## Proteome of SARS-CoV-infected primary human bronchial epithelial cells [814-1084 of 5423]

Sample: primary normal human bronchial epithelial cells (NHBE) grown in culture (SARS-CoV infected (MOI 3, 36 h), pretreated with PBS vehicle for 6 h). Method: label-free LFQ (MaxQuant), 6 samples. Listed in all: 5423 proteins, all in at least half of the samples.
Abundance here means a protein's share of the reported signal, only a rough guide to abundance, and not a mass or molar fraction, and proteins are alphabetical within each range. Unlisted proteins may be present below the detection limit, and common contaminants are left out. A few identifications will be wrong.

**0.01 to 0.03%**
Gene	Description
ABCE1	ATP-binding cassette sub-family E member 1
ACAA1	3-ketoacyl-CoA thiolase, peroxisomal
ADIRF	Adipogenesis regulatory factor
AGPS	Alkyldihydroxyacetonephosphate synthase, peroxisomal
AHSA1	Activator of 90 kDa heat shock protein ATPase homolog 1
AIMP1	Aminoacyl tRNA synthase complex-interacting multifunctional protein 1
AIMP2	Aminoacyl tRNA synthase complex-interacting multifunctional protein 2
AK1	Adenylate kinase isoenzyme 1
AKAP12	A-kinase anchor protein 12
AKR1A1	Aldo-keto reductase family 1 member A1
AKR1C2	Aldo-keto reductase family 1 member C2
ALDH18A1	Delta-1-pyrroline-5-carboxylate synthase
ANP32A	Acidic leucine-rich nuclear phosphoprotein 32 family member A
ANP32B	Acidic leucine-rich nuclear phosphoprotein 32 family member B
AP2A1	AP-2 complex subunit alpha-1
AP2B1	AP-2 complex subunit beta
AP3B1	AP-3 complex subunit beta-1
APEH	Acylamino-acid-releasing enzyme
APEX1	DNA repair nuclease/redox regulator APEX1
ARFIP1	Arfaptin-1
ARHGEF1	Rho guanine nucleotide exchange factor 1
ASCC3	Activating signal cointegrator 1 complex subunit 3
ASPH	Aspartyl/asparaginyl beta-hydroxylase
ATAD3A	ATPase family AAA domain-containing protein 3A
ATP5F1C	ATP synthase F(1) complex subunit gamma, mitochondrial
ATP5PB	ATP synthase peripheral stalk subunit b, mitochondrial
ATP5PO	ATP synthase peripheral stalk subunit OSCP, mitochondrial
B2M	Beta-2-microglobulin
BAG6	Large proline-rich protein BAG6
BAIAP2	BAR/IMD domain-containing adapter protein 2
BAIAP2L1	BAR/IMD domain-containing adapter protein 2-like 1
BANF1	Barrier-to-autointegration factor
BCLAF1	Bcl-2-associated transcription factor 1
BICD2	Protein bicaudal D homolog 2
BLVRA	Biliverdin reductase A
BPGM	Bisphosphoglycerate mutase
CAB39L	Calcium-binding protein 39-like
CACYBP	Calcyclin-binding protein
CAPRIN1	Caprin-1
CCDC47	PAT complex subunit CCDC47
CD2AP	CD2-associated protein
CD63	CD63 antigen
CDA	Cytidine deaminase
CDH3	Cadherin-3
CES2	Cocaine esterase
CHMP4B	Charged multivesicular body protein 4b
CHORDC1	Cysteine and histidine-rich domain-containing protein 1
CKAP5	Cytoskeleton-associated protein 5
COL17A1	Collagen alpha-1(XVII) chain
COL7A1	Collagen alpha-1(VII) chain
COLGALT1	Procollagen galactosyltransferase 1
COX4I1	Cytochrome c oxidase subunit 4 isoform 1, mitochondrial
CPNE3	Copine-3
CPOX	Oxygen-dependent coproporphyrinogen-III oxidase, mitochondrial
CRK	Adapter molecule crk
CSDE1	Cold shock domain-containing protein E1
CSNK1A1/CSNK1A1L	Casein kinase I isoform alpha
CTPS1	CTP synthase 1
CUL4A	Cullin-4A
CUTA	Protein CutA
CYGB	Cytoglobin
CYRIB	CYFIP-related Rac1 interactor B
DAZAP1	DAZ-associated protein 1
DDB1	DNA damage-binding protein 1
DGKA	Diacylglycerol kinase alpha
DLST	Dihydrolipoyllysine-residue succinyltransferase component of 2-oxoglutarate dehydrogenase complex, mitochondrial
DNAJA1	DnaJ homolog subfamily A member 1
DNAJA2	DnaJ homolog subfamily A member 2
DNAJB11	DnaJ homolog subfamily B member 11
DSC2	Desmocollin-2
DSG2	Desmoglein-2
EDF1	Endothelial differentiation-related factor 1
EFTUD2	116 kDa U5 small nuclear ribonucleoprotein component
EHD2	EH domain-containing protein 2
EIF2S2	Eukaryotic translation initiation factor 2 subunit 2
EIF3D	Eukaryotic translation initiation factor 3 subunit D
EIF3H	Eukaryotic translation initiation factor 3 subunit H
EIF3K	Eukaryotic translation initiation factor 3 subunit K
ELOB	Elongin-B
ENAH	Protein enabled homolog
F3	Tissue factor
FAF2	FAS-associated factor 2
FARSA	Phenylalanine--tRNA ligase alpha subunit
FARSB	Phenylalanine--tRNA ligase beta subunit
FAT1	Protocadherin Fat 1
FHL1	Four and a half LIM domains protein 1
FUBP3	Far upstream element-binding protein 3
GBF1	Golgi-specific brefeldin A-resistance guanine nucleotide exchange factor 1
GBP6	Guanylate-binding protein 6
GLRX	Glutaredoxin-1
GLS	Glutaminase kidney isoform, mitochondrial
GLUL	Glutamine synthetase
GM2A	Ganglioside GM2 activator
GNG12	Guanine nucleotide-binding protein G(I)/G(S)/G(O) subunit gamma-12
GOLGA3	Golgin subfamily A member 3
GOT1	Aspartate aminotransferase, cytoplasmic
GPD2	Glycerol-3-phosphate dehydrogenase, mitochondrial
GPX1	Glutathione peroxidase 1
GRB2	Growth factor receptor-bound protein 2
GRN	Progranulin
GSR	Glutathione reductase, mitochondrial
GSTK1	Glutathione S-transferase kappa 1
H2AZ2/H2AZ1	Histone H2A.V
HADH	Hydroxyacyl-coenzyme A dehydrogenase, mitochondrial
HARS1	Histidine--tRNA ligase, cytoplasmic
HERC4	Probable E3 ubiquitin-protein ligase HERC4
HGS	Hepatocyte growth factor-regulated tyrosine kinase substrate
HLA-A	HLA class I histocompatibility antigen, A alpha chain
HMGA1	High mobility group protein HMG-I/HMG-Y
HMGB3	High mobility group protein B3
HNRNPAB	Heterogeneous nuclear ribonucleoprotein A/B
HNRNPH3	Heterogeneous nuclear ribonucleoprotein H3
HNRNPR	Heterogeneous nuclear ribonucleoprotein R
HNRNPUL1	Heterogeneous nuclear ribonucleoprotein U-like protein 1
HSPE1	10 kDa heat shock protein, mitochondrial
HSPG2	Basement membrane-specific heparan sulfate proteoglycan core protein
IDE	Insulin-degrading enzyme
IDH2	Isocitrate dehydrogenase [NADP], mitochondrial
IDH3A	Isocitrate dehydrogenase [NAD] subunit alpha, mitochondrial
IGF2R	Cation-independent mannose-6-phosphate receptor
INPP4B	Inositol polyphosphate 4-phosphatase type II
ITGAV	Integrin alpha-V
KCTD12	BTB/POZ domain-containing protein KCTD12
KLC1	Kinesin light chain 1
KLC2	Kinesin light chain 2
KLC3	Kinesin light chain 3
LAMP2	Lysosome-associated membrane glycoprotein 2
LAMTOR1	Ragulator complex protein LAMTOR1
LAP3	Cytosol aminopeptidase
LARP1	La-related protein 1
LETM1	Mitochondrial proton/calcium exchanger protein
LGALS3BP	Galectin-3-binding protein
LGALSL	Galectin-related protein
LMNB1	Lamin-B1
LRBA	Lipopolysaccharide-responsive and beige-like anchor protein
LRPAP1	Alpha-2-macroglobulin receptor-associated protein
LRRC47	Leucine-rich repeat-containing protein 47
LSS	Lanosterol synthase
LYPD3	Ly6/PLAUR domain-containing protein 3
LYPLA1	Acyl-protein thioesterase 1
MAP7D1	MAP7 domain-containing protein 1
MARS1	Methionine--tRNA ligase, cytoplasmic
MAT2A	S-adenosylmethionine synthase isoform type-2
MEAK7	MTOR-associated protein MEAK7
MEMO1	Protein MEMO1
METAP1	Methionine aminopeptidase 1
MTCH2	Mitochondrial carrier homolog 2
MVD	Diphosphomevalonate decarboxylase
MYO18A	Unconventional myosin-XVIIIa
MYO1E	Unconventional myosin-Ie
NAA15	N-alpha-acetyltransferase 15, NatA auxiliary subunit
NACA	Nascent polypeptide-associated complex subunit alpha
NANS	N-acetylneuraminate-9-phosphate synthase
NAPA	Alpha-soluble NSF attachment protein
NDUFS1	NADH-ubiquinone oxidoreductase 75 kDa subunit, mitochondrial
NMT1	Glycylpeptide N-tetradecanoyltransferase 1
NOL10	Nucleolar protein 10
NOMO2/NOMO3	BOS complex subunit NOMO2
NPLOC4	Nuclear protein localization protein 4 homolog
NQO1	NAD(P)H dehydrogenase [quinone] 1
NSUN2	RNA cytosine C(5)-methyltransferase NSUN2
NXN	Nucleoredoxin
OPTN	Optineurin
OXSR1	Serine/threonine-protein kinase OSR1
P4HA1	Prolyl 4-hydroxylase subunit alpha-1
P4HA2	Prolyl 4-hydroxylase subunit alpha-2
PABPC4	Polyadenylate-binding protein 4
PACSIN2	Protein kinase C and casein kinase substrate in neurons protein 2
PAFAH1B3	Platelet-activating factor acetylhydrolase IB subunit alpha1
PFN2	Profilin-2
PGLS	6-phosphogluconolactonase
PGM2	Phosphopentomutase
PGM3	Phosphoacetylglucosamine mutase
PI4K2A	Phosphatidylinositol 4-kinase type 2-alpha
PITPNB	Phosphatidylinositol transfer protein beta isoform
PKP2	Plakophilin-2
PLCD1	1-phosphatidylinositol 4,5-bisphosphate phosphodiesterase delta-1
PLEKHS1	Pleckstrin homology domain-containing family S member 1
PLOD1	Procollagen-lysine,2-oxoglutarate 5-dioxygenase 1
PLXNB2	Plexin-B2
PML	Protein PML
POF1B	Protein POF1B
PON2	Serum paraoxonase/arylesterase 2
PPA2	Inorganic pyrophosphatase 2, mitochondrial
PPP1R12A	Protein phosphatase 1 regulatory subunit 12A
PPP5C	Serine/threonine-protein phosphatase 5
PRRC2C	Protein PRRC2C
PSAP	Prosaposin
PSMB2	Proteasome subunit beta type-2
PSMB3	Proteasome subunit beta type-3
PSMB4	Proteasome subunit beta type-4
PSMD10	26S proteasome non-ATPase regulatory subunit 10
PSMD4	26S proteasome non-ATPase regulatory subunit 4
PSMD5	26S proteasome non-ATPase regulatory subunit 5
PSMD8	26S proteasome non-ATPase regulatory subunit 8
PSME2	Proteasome activator complex subunit 2
PTGFRN	Prostaglandin F2 receptor negative regulator
PTPN1	Tyrosine-protein phosphatase non-receptor type 1
PTPN12	Tyrosine-protein phosphatase non-receptor type 12
PTPRF	Receptor-type tyrosine-protein phosphatase F
RAB3GAP1	Rab3 GTPase-activating protein catalytic subunit
RANBP2	E3 SUMO-protein ligase RanBP2
RANGAP1	Ran GTPase-activating protein 1
RAP1B/RAP1BL	Ras-related protein Rap-1b
RAP1GAP	Rap1 GTPase-activating protein 1
RAP1GDS1	Rap1 GTPase-GDP dissociation stimulator 1
RBBP4	Histone-binding protein RBBP4
RBM14	RNA-binding protein 14
RCC1	Regulator of chromosome condensation
RCC2	Protein RCC2
RNASE7	Ribonuclease 7
RO60	RNA-binding protein RO60
RPL22	Large ribosomal subunit protein eL22
RPL23	Large ribosomal subunit protein uL14
RPL24	Large ribosomal subunit protein eL24
RPL29	Large ribosomal subunit protein eL29
RPL35	Large ribosomal subunit protein uL29
RPL37A	Large ribosomal subunit protein eL43
RPS28	Small ribosomal subunit protein eS28
RRAS	Ras-related protein R-Ras
RTRAF	RNA transcription, translation and transport factor protein
SAFB	Scaffold attachment factor B1
SAMD9	Sterile alpha motif domain-containing protein 9
SBDS	Ribosome maturation protein SBDS
SCP2	Sterol carrier protein 2
SEC13	Protein SEC13 homolog
SEC14L2	SEC14-like protein 2
SEC61A1	Protein transport protein Sec61 subunit alpha isoform 1
SEPTIN4	Septin-4
SEPTIN8	Septin-8
SF3A1	Splicing factor 3A subunit 1
SF3B2	Splicing factor 3B subunit 2
SF3B3	Splicing factor 3B subunit 3
SLC16A3	Monocarboxylate transporter 4
SLC25A1	Tricarboxylate transport protein, mitochondrial
SLC25A24	Mitochondrial adenyl nucleotide antiporter SLC25A24
SMS	Spermine synthase
SNRNP200	U5 small nuclear ribonucleoprotein 200 kDa helicase
SNRPD3	Small nuclear ribonucleoprotein Sm D3
SNX12	Sorting nexin-12
SNX3	Sorting nexin-3
SSB	Lupus La protein
STAT3	Signal transducer and activator of transcription 3
STIM1	Stromal interaction molecule 1
STOM	Stomatin
STXBP2	Syntaxin-binding protein 2
SUMO2/SUMO4	Small ubiquitin-related modifier 2
TAGLN	Transgelin
TAX1BP3	Tax1-binding protein 3
TBL1XR1	F-box-like/WD repeat-containing protein TBL1XR1
TECR	Very-long-chain enoyl-CoA reductase
TGFBI	Transforming growth factor-beta-induced protein ig-h3
TM9SF2	Transmembrane 9 superfamily member 2
TM9SF3	Transmembrane 9 superfamily member 3
TMBIM1	Protein lifeguard 3
TMEM40	Transmembrane protein 40
TNPO1	Transportin-1
TOR1AIP1	Torsin-1A-interacting protein 1
TSN	Translin
TSPO	Translocator protein
TWF1	Twinfilin-1
TXNL1	Thioredoxin-like protein 1
U2AF2	Splicing factor U2AF 65 kDa subunit
UAP1	UDP-N-acetylhexosamine pyrophosphorylase
UBE2I	SUMO-conjugating enzyme UBC9
UGDH	UDP-glucose 6-dehydrogenase
UGGT1	UDP-glucose:glycoprotein glucosyltransferase 1
UPP1	Uridine phosphorylase 1
USP9X	Ubiquitin carboxyl-terminal hydrolase 9X
VAPB	Vesicle-associated membrane protein-associated protein B/C
YWHAH	14-3-3 protein eta